**Carboxypeptidase (GLYMA_20G015400), Glycine max**

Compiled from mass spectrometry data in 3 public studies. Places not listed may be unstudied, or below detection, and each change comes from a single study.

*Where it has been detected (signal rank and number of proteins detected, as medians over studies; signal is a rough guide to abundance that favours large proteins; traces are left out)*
• seed; #540 of 3500 (1 study)
• alternative protein food; #1200 of 4300 (1 study)
• root; #3400 of 5500 (1 study)